TCDM_02683 (T-complex protein 1 subunit alpha), Trypanosoma cruzi

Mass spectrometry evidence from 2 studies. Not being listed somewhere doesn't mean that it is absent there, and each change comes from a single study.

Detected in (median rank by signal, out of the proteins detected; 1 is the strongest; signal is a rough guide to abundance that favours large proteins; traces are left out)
* cultured cells [rank 65 of 3400 (2 studies, 41 to 89)]
* cultured cells (Trypanosoma cruzi with Rattus norvegicus) [rank 110 of 3100 (1 study)]

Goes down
* Trypanosoma cruzi Sylvio X10 metacyclic trypomastigotes purified from culture vs Trypanosoma cruzi Sylvio X10 epimastigotes from axenic culture | metacyclic trypomastigotes vs epimastigotes | 1.8x (n=4)
* Trypanosoma cruzi Sylvio X10 amastigotes purified from infected H9-C2 cardiomyocyte cultures vs Trypanosoma cruzi Sylvio X10 epimastigotes from axenic culture | amastigotes vs epimastigotes | 1.6x (n=4)
* Trypanosoma cruzi Sylvio X10 cell culture-derived trypomastigotes from infected H9-C2 cardiomyocyte cultures vs Trypanosoma cruzi Sylvio X10 epimastigotes from axenic culture | cell-derived trypomastigotes vs epimastigotes | 1.3x (n=4)